**PE O-40:2**

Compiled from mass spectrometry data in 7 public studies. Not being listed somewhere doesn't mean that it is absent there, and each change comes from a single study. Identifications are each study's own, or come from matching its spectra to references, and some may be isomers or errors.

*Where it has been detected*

brain organoids (Homo sapiens): 1 study
MIA PaCa-2 cells (Homo sapiens): 1 study
frontal cortex (Homo sapiens): 1 study
RCC4 cells (Homo sapiens): 1 study
epididymal adipose tissue (Mus musculus): 1 study
cerebral cortex (Mus musculus): 1 study
liver (Mus musculus): 1 study
skeletal muscle (Mus musculus): 1 study
brain (Mus musculus): 1 study
spinal cord (Mus musculus): 1 study
blood serum (Mus musculus): 1 study

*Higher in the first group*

liver of male C57BL/6J mice | aged (112 weeks) vs young (8 weeks) | 1.7-fold (n=5)

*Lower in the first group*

brain of Plp1-iCKO-Myrf mice | Cre-positive (Myrf loss) vs Cre-negative, 12 weeks after tamoxifen | 2.3-fold (n=5)
brain of Plp1-iCKO-Myrf mice | Cre-positive (Myrf loss) vs Cre-negative, 18 weeks after tamoxifen | 2.7-fold (n=6)
brain of Plp1-iCKO-Myrf mice | Cre-positive (Myrf loss) vs Cre-negative, 24 weeks after tamoxifen | 1.7-fold (n=4)
cerebral cortex of male C57BL/6J mice | aged (112 weeks) vs young (8 weeks) | 1.7-fold (n=5)
spinal cord of Plp1-iCKO-Myrf mice | Cre-positive (Myrf loss) vs Cre-negative, 12 weeks after tamoxifen | 7.9-fold (n=5)
spinal cord of Plp1-iCKO-Myrf mice | Cre-positive (Myrf loss) vs Cre-negative, 18 weeks after tamoxifen | 11-fold (n=8)
spinal cord of Plp1-iCKO-Myrf mice | Cre-positive (Myrf loss) vs Cre-negative, 24 weeks after tamoxifen | 8.5-fold (n=3)